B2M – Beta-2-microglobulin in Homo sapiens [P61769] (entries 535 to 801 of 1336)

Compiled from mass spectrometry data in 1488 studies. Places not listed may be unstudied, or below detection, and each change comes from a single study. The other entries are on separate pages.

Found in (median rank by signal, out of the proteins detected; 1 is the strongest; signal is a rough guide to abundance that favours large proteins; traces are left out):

  Huh7 cells; #2100 of 7200 (9 studies, middle half 1300 to 2400)
  kidney cortex; #1700 of 4600 (2 studies, 1200 to 2100)
  MDA-MB-415 cells; #1600 of 4000 (1 study)
  EGI-1 cells; #1900 of 5800 (1 study)
  T-ALL cells; #1700 of 4800 (2 studies, 910 to 2500)
  Huh7 cells (Homo sapiens with MERS coronavirus); #2100 of 6900 (1 study)
  HT-29 cells; #2200 of 7500 (5 studies, 550 to 3000)
  luminal progenitor cells; #1900 of 5800 (1 study)
  PeTa cells; #1500 of 3700 (1 study)
  HEK293 cells; #1900 of 5500 (33 studies, middle half 1100 to 3000)
  internal thoracic artery endothelial cells; #1400 of 3000 (1 study)
  A549 cells; #2000 of 6200 (23 studies, middle half 1100 to 2800)
  skull; #1700 of 4200 (2 studies, 1400 to 1900)
  neuroblastoma cells; #1600 of 3800 (1 study)
  oral squamous cell carcinoma tissue; #1000 of 1700 (1 study)
  colorectal cancer organoids; #2000 of 6300 (2 studies, 850 to 3200)
  jejunal enteroids; #2100 of 6700 (1 study)
  heart; #1700 of 4200 (3 studies, 860 to 2200)
  SUP-T1 cells; #1300 of 2700 (2 studies, 790 to 1900)
  TIG-3 cells; #2100 of 6700 (1 study)
  U2OS cells; #2000 of 5900 (16 studies, middle half 1100 to 2700)
  HaCaT cells (Homo sapiens with Human alphaherpesvirus 1); #2000 of 5800 (1 study)
  Calu-3 cells (Homo sapiens with Severe acute respiratory syndrome coronavirus 2); #2200 of 7400 (4 studies, 1600 to 3800)
  choroid plexus organoids; #2000 of 6300 (1 study)
  intrahepatic cholangiocarcinoma cell lines; #1300 of 2700 (1 study)
  H1688 cells; #1200 of 2200 (1 study)
  mammary xenograft tumor (Homo sapiens with Mus musculus); #2300 of 8100 (1 study)
  kidney tubular epithelial cells; #2500 of 9200 (1 study)
  bone marrow mesenchymal stromal cells; #1800 of 4800 (2 studies, 1200 to 2500)
  JHOC-5 cells; #2200 of 6900 (2 studies, 2000 to 2300)
  acute myeloid leukemia cells; #1700 of 4300 (1 study)
  JSQ-3 cells; #1500 of 3300 (1 study)
  pancreatic tumor stroma; #1200 of 1900 (1 study)
  aortic smooth muscle cells; #1900 of 5300 (1 study)
  iPSC-derived retinal pigment epithelium; #2300 of 7600 (1 study)
  SW1463 cells; #2500 of 8600 (1 study)
  BE(2)-C cells; #2000 of 5400 (2 studies, 1900 to 2100)
  endothelial cells; #1400 of 2700 (2 studies, 480 to 2300)
  HK-2 cells (Homo sapiens with Severe acute respiratory syndrome coronavirus 2); #1800 of 4300 (1 study)
  HAP1 cells; #2200 of 6400 (9 studies, middle half 1500 to 3200)
  hippocampus; #1800 of 4100 (4 studies, 1000 to 2800)
  olfactory neuroepithelial cells; #1500 of 2900 (1 study)
  embryonic stem cells; #2500 of 8100 (4 studies, 1200 to 4900)
  glioma stem cells; #2300 of 7000 (3 studies, 1700 to 2900)
  OKF6/TERT1 cells; #1800 of 4100 (1 study)
  WM-266-4 cells; #1400 of 2500 (1 study)
  lung microvascular endothelial cells; #1900 of 4600 (1 study)
  Hs 578T cells; #2100 of 5800 (1 study)
  22Rv1 cells; #2100 of 6000 (4 studies, 1700 to 3200)
  hippocampal graft (Homo sapiens with Mus musculus); #2400 of 7600 (1 study)
  placenta barrier model; #2300 of 7000 (1 study)
  type 1 skeletal muscle fibers; #1200 of 1900 (1 study)
  MCF-7 cells; #2200 of 6200 (16 studies, middle half 1600 to 3500)
  HBLAK cells; #1400 of 2400 (1 study)
  cervical squamous cell carcinoma cells; #2300 of 6300 (1 study)
  SK-N-BE(2) cells; #2300 of 6600 (2 studies, 2000 to 2700)
  substantia nigra; #2000 of 4800 (3 studies, 760 to 2100)
  bile duct; #2000 of 4600 (1 study)
  pancreatic islets; #2000 of 4700 (3 studies, 370 to 2000)
  myocardium; #1600 of 2800 (1 study)
  AC16 cells (Homo sapiens with Severe acute respiratory syndrome coronavirus 2); #1900 of 4400 (1 study)
  LS174T cells; #2000 of 4700 (2 studies, 1800 to 2200)
  prostate cancer cells; #2700 of 8400 (2 studies, 750 to 4600)
  WM239A cells; #2500 of 7200 (1 study)
  MCF10A cells; #1700 of 3400 (9 studies, middle half 1300 to 2400)
  HepAD38 cells; #2000 of 4400 (1 study)
  SK-N-SH cells (Homo sapiens with Severe acute respiratory syndrome coronavirus 2); #2000 of 4600 (1 study)
  RMG-1 cells; #1500 of 2500 (1 study)
  DU145 cells; #2400 of 6200 (2 studies, 1800 to 2900)
  K562 cells; #2300 of 5900 (12 studies, middle half 1800 to 3300)
  ovarian carcinoma; #2000 of 4400 (1 study)
  cardiac organoids; #1800 of 3400 (1 study)
  coronary artery endothelial cells; #1700 of 3100 (3 studies, 270 to 2500)
  HFFF-TERT fibroblasts (Homo sapiens with human cytomegalovirus); #2600 of 7300 (1 study)
  HEK293 Flp-In cells; #2800 of 8400 (1 study)
  iris; #1600 of 2800 (1 study)
  MCF7 and T47D cells; #2700 of 7400 (1 study)
  MOLT-4 cells; #2400 of 6100 (1 study)
  RH36 cells; #2000 of 4300 (1 study)
  lentoid bodies; #2900 of 8700 (1 study)
  cerebral cortex; #2400 of 5600 (3 studies, 2300 to 2500)
  brainstem; #2000 of 4000 (1 study)
  1BR3-hTERT cells; #2800 of 7400 (1 study)
  midbrain organoids; #2600 of 6300 (1 study)
  cartilage chondrocytes; #1800 of 3100 (1 study)
  cancer cell lines; #2700 of 6900 (2 studies, 2700 to 2800)
  fibroblasts (Homo sapiens with Human betaherpesvirus 5); #2700 of 6900 (1 study)
  A549 cells (Homo sapiens with Human adenovirus C serotype 5); #2500 of 5600 (1 study)
  HBEC3-KT cells; #2200 of 4600 (1 study)
  SW1710 cells; #1700 of 2500 (1 study)
  CA1 region of hippocampus; #2400 of 5300 (1 study)
  intermediate monocytes; #2100 of 4100 (1 study)
  UMRC-2 cells; #1600 of 2400 (1 study)
  motor cortex; #1800 of 3000 (1 study)
  white matter; #1900 of 3100 (2 studies, 1300 to 2500)
  exocrine pancreas; #2600 of 5800 (2 studies, 1700 to 3500)
  perirhinal cortex; #2400 of 4900 (1 study)
  hepatocyte-like cells; #2000 of 3300 (1 study)
  Hep3B2.1-7 cells; #2800 of 6600 (1 study)
  medulloblastoma; #3000 of 7700 (2 studies, 2300 to 3700)
  OE19 cells; #2000 of 3200 (1 study)
  HFFF2 cells (Homo sapiens with Human betaherpesvirus 5); #2800 of 6800 (1 study)
  frontal cortex; #2200 of 4200 (2 studies, 660 to 3800)
  ABC-1 cells; #2000 of 3300 (1 study)
  293T cells; #2500 of 5400 (2 studies, 1000 to 4000)
  KM12SM cells; #2800 of 6700 (1 study)
  MRC-5 cells (Homo sapiens with Simian adenovirus Y25 with Severe acute respiratory syndrome coronavirus 2); #2700 of 5900 (1 study)
  Patu-T cells; #1800 of 2800 (1 study)
  H1792 cells; #1900 of 2900 (1 study)
  SK-N-BE(2)-C cells; #2400 of 4700 (1 study)
  Caco-2 cells (Homo sapiens with Severe acute respiratory syndrome coronavirus 2); #2800 of 6300 (2 studies, 2700 to 2900)
  C3A cells; #2100 of 3400 (1 study)
  HT-1080 cells; #2400 of 4600 (4 studies, 1100 to 2700)
  MUTZ-3 cells; #2300 of 4200 (1 study)
  osteoblasts; #3000 of 7100 (1 study)
  HFFF2 cells; #2900 of 6700 (1 study)
  premotor cortex; #2200 of 3700 (1 study)
  WPMY-1 cells; #2000 of 3100 (1 study)
  pancreatic duct-like organoids; #2600 of 5200 (2 studies)
  451Lu cells; #2300 of 4000 (1 study)
  kidney tubules; #2600 of 5000 (1 study)
  HEK293T cells; #2800 of 5800 (23 studies, middle half 1700 to 3700)
  T24 cells; #2000 of 3000 (3 studies, 1600 to 2000)
  transplanted colon organoids; #2500 of 4700 (1 study)
  entorhinal cortex; #2600 of 4800 (1 study)
  TEX cells; #3000 of 6800 (1 study)
  T47D cells; #2600 of 4800 (4 studies, 800 to 4700)
  frontal lobe; #2000 of 3000 (1 study)
  bladder cancer cell lines; #2600 of 4900 (1 study)
  LNCaP cells; #3000 of 6400 (4 studies, 1100 to 4100)
  KM12C cells; #3100 of 6800 (1 study)
  MKL-1 cells (Homo sapiens with Merkel cell polyomavirus); #2400 of 3900 (1 study)
  Ewing sarcoma xenograft tumors (Homo sapiens with Mus musculus); #2800 of 5600 (1 study)
  cortical organoids; #2800 of 5500 (2 studies, 2600 to 3000)
  pleura; #2800 of 5500 (1 study)
  A375R cells; #2900 of 5600 (1 study)
  Huh7 cells (Homo sapiens with SARS coronavirus); #3100 of 6500 (1 study)
  induced pluripotent stem cells; #3400 of 7800 (7 studies, 2800 to 6000)
  oral squamous cell carcinoma; #2600 of 4600 (1 study)
  HEK293T cells (Homo sapiens with Severe acute respiratory syndrome coronavirus 2); #2800 of 5200 (1 study)
  HFFF-TERT fibroblasts (Homo sapiens with Human betaherpesvirus 5); #3400 of 7800 (1 study)
  sensorimotor cortex; #2200 of 3200 (1 study)
  BT-549 cells; #3200 of 7000 (3 studies, 1800 to 3600)
  BT-20 cells; #3000 of 6000 (2 studies, 1500 to 4600)
  RERF-LC-KJ cells; #2200 of 3300 (1 study)
  VCaP cells; #3100 of 6300 (2 studies, 2700 to 3400)
  Caco-2 cells; #3000 of 6000 (4 studies, 960 to 3300)
  middle temporal gyrus; #2300 of 3200 (1 study)
  SW620 cells; #3300 of 6800 (3 studies, 2000 to 4500)
  SW1990 cells; #3300 of 7000 (1 study)
  cerebellum; #2400 of 3700 (1 study)
  Huh7 cells (Homo sapiens with Severe acute respiratory syndrome coronavirus 2); #3100 of 5900 (2 studies, 2600 to 3600)
  HLE-B3 cells; #2700 of 4600 (1 study)
  bone marrow mesenchymal stem cells; #3000 of 5500 (2 studies, 1100 to 4800)
  SW480 and SW620 cells; #2400 of 3700 (1 study)
  HFFF-TERT fibroblasts; #3400 of 6900 (2 studies, 2800 to 3900)
  ARPE-19 cells; #3300 of 6600 (2 studies, 3100 to 3500)
  medulloblastoma tumor; #3800 of 8300 (1 study)
  HFFF-TERT fibroblasts (Homo sapiens with Vaccinia virus); #3500 of 6900 (2 studies, 2900 to 4100)
  trophoblast stem cells; #3000 of 5200 (2 studies, 2300 to 3700)
  WaGa cells (Homo sapiens with Merkel cell polyomavirus); #2600 of 4000 (1 study)
  urothelial cells (Homo sapiens with BK polyomavirus); #3700 of 7500 (1 study)
  fibroblasts (Homo sapiens with Murine respirovirus); #3600 of 7300 (1 study)
  iPSC-derived cardiac cells; #3600 of 6800 (1 study)
  testis; #3300 of 5700 (1 study)
  NCI-H1568 cells; #3600 of 7200 (1 study)
  KM12 cells; #3600 of 6700 (1 study)
  NT2-D1 cells; #3000 of 4800 (1 study)
  LM2 cells; #3700 of 7400 (1 study)
  temporal cortex; #3200 of 5300 (1 study)
  naive pluripotent stem cells; #2900 of 4300 (1 study)
  SK-N-BE(2) cells (Homo sapiens with Human alphaherpesvirus 3); #3400 of 5600 (1 study)
  KBM-7 cells; #3900 of 7500 (1 study)
  293T cells (Homo sapiens with Severe acute respiratory syndrome coronavirus 2); #4000 of 7600 (1 study)
  H460 cells; #3700 of 6500 (1 study)
  KURAMOCHI cells; #3300 of 5100 (1 study)
  SK-MEL-2 cells; #3800 of 6600 (1 study)
  fibroblasts (Homo sapiens with human cytomegalovirus); #3800 of 6600 (1 study)
  cerebral organoids; #3800 of 6600 (2 studies, 3500 to 4100)
  MD55A3 cells; #4100 of 7700 (1 study)
  SH-SY5Y cells; #4100 of 7500 (6 studies, 2600 to 6000)
  osteosarcoma cells; #4000 of 7100 (1 study)
  KM12L4a cells; #3600 of 5600 (1 study)
  RC-K8 cells; #4300 of 7800 (1 study)
  prostate cancer organoids; #4100 of 7100 (1 study)
  urothelial cells; #4300 of 7500 (1 study)
  GSC456 glioblastoma stem cells; #4200 of 7000 (1 study)
  giant cell tumor of bone cells; #4200 of 7000 (1 study)
  MEL202 R625G-DEG cells; #4500 of 7900 (1 study)
  patient-derived tumoroids; #4100 of 6600 (1 study)
  VL-17A cells; #4200 of 6100 (1 study)
  ovarian clear cell carcinoma cells; #4300 of 6100 (1 study)
  induced neurons; #4500 of 6500 (2 studies, 2200 to 6800)
  iPSC-derived neurons; #4600 of 6600 (1 study)
  SNU-C5 cells (Homo sapiens with Escherichia coli); #5400 of 9100 (1 study)
  THP-1 macrophages (Homo sapiens with Vaccinia virus); #4900 of 7200 (1 study)
  prefrontal cortex; #5400 of 8500 (1 study)
  embryoid bodies; #6000 of 9500 (1 study)
  JJN-3 cells; #5800 of 8400 (1 study)
  COR-L24 cells; #5800 of 8500 (1 study)

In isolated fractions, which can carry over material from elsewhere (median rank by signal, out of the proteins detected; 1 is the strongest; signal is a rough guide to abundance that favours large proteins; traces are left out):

  LS1034 cells, culture medium; #5 of 5700 (1 study)
  SUP-B15 cells, cell surface; #5 of 2300 (1 study)
  colorectal cancer organoids, culture medium; #8 of 3700 (1 study)
  regulatory T cells, extracellular vesicles; #5 of 840 (1 study)
  iPSC-derived astrocytes, culture medium; #11 of 3100 (1 study)
  MM.1S cells, cell surface; #12 of 2900 (1 study)
  TOM-1 cells, cell surface; #11 of 2300 (1 study)
  THP-1 macrophages, culture medium; #9 of 1200 (3 studies, 6 to 15)
  myeloma plasma cells, cell surface; #13 of 2000 (1 study)
  BxPC-3 cells, culture medium; #15 of 2600 (1 study)
  natural killer cells, extracellular vesicles; #8 of 700 (1 study)
  CD4+ T cells, extracellular vesicles; #10 of 1000 (1 study)
  pancreatic ductal adenocarcinoma cells, secretome; #18 of 3100 (1 study)
  LoVo cells, culture medium; #16 of 2100 (1 study)
  amniotic fluid, depleted of abundant proteins (Homo sapiens with Human cytomegalovirus); #11 of 960 (1 study)
  cerebrospinal fluid, depleted of abundant proteins; #10 of 750 (3 studies, 3 to 29)
  lung, extracellular vesicles; #16 of 1800 (1 study)
  aqueous humor, depleted of abundant proteins; #9 of 530 (1 study)
  HEK293 cells, culture medium; #20 of 2500 (1 study)
  EBV B lymphoblastoid cells, cell surface; #21 of 2700 (1 study)
  SW480 cells, culture medium; #24 of 3700 (2 studies, 2 to 47)
  HepaRG cells, culture medium; #7 of 260 (1 study)
  WI-26 fibroblasts, culture medium; #20 of 2000 (1 study)
  cardiac fibroblasts, culture medium; #6 of 160 (1 study)
  HT-29 cells, culture medium; #22 of 2200 (1 study)
  adipose-derived mesenchymal stem cells, culture medium; #8 of 270 (1 study)
  CD8+ T cells, extracellular vesicles; #12 of 580 (1 study)
  N/TERT keratinocytes, culture medium; #14 of 740 (1 study)
  myotubes, culture medium; #26 of 2500 (1 study)
  AMO-1 cells, cell surface; #27 of 2600 (3 studies, 5 to 44)
  HCT116 cells, culture medium; #26 of 2400 (2 studies, 25 to 27)
  urine, light chain extract; #7 of 160 (1 study)
  dental pulp stem cells, culture medium; #28 of 2300 (1 study)
  RPMI 8226 cells, cell surface; #32 of 2900 (2 studies, 31 to 33)
  HS-5 cells, culture medium; #26 of 1900 (1 study)
  Caco-2 cells, culture medium; #28 of 2100 (2 studies, 26 to 29)
  stem cells from human exfoliated deciduous teeth, culture medium; #28 of 2100 (1 study)
  THP-1 cells, culture medium; #28 of 2000 (1 study)
  bone marrow mesenchymal stromal cells, culture medium; #22 of 1100 (2 studies, 19 to 26)
  SEM cells, cell surface; #33 of 2400 (1 study)
  mesenchymal stem cells, culture medium; #21 of 950 (1 study)
  endometrial tumor, extracellular vesicles; #21 of 900 (1 study)
  ASC52telo cells, extracellular vesicles; #43 of 3700 (1 study)
  HUVEC, extracellular vesicles (Homo sapiens with Zika virus); #19 of 660 (1 study)
  MIA PaCa-2 cells, culture medium; #41 of 2500 (3 studies, 21 to 210)
  ARPE-19 cells, early endosomes; #42 of 2600 (1 study)
  LoVo cells, extracellular vesicles; #37 of 2000 (1 study)
  U937 cells, culture medium; #39 of 2100 (1 study)
  KOPN-8 cells, cell surface; #41 of 2100 (1 study)
  dermal fibroblasts, culture medium; #21 of 540 (3 studies, 12 to 100)
  kidney organoids, cell surface; #17 of 350 (1 study)
  pancreatic cells, culture medium; #18 of 370 (1 study)
  LN-308 cells, culture medium; #33 of 1100 (1 study)
  breast cancer cell lines, culture medium; #39 of 1500 (1 study)
  iPSC-derived astrocytes, extracellular vesicles (Homo sapiens with JC polyomavirus); #69 of 3600 (1 study)
  REH cells, cell surface; #55 of 2300 (1 study)
  adipose-derived mesenchymal stromal cells, culture medium; #35 of 880 (3 studies, 17 to 260)
  nasal epithelial cells, mucus; #75 of 4000 (1 study)
  A431 cells, culture medium; #41 of 1100 (1 study)
  pancreatic stellate cells, culture medium; #56 of 2100 (1 study)
  monocyte-derived macrophages, culture medium; #38 of 930 (1 study)
  tumoroids, culture medium; #35 of 760 (1 study)
  N/TERT keratinocytes, cell surface; #68 of 2800 (1 study)
  L363 cells, cell surface; #71 of 3000 (1 study)
  Man-13 embryonic stem cells, culture medium; #65 of 2300 (1 study)
  primary hepatocytes, culture medium; #40 of 870 (1 study)
  circulating angiogenic cells, culture medium; #47 of 1100 (1 study)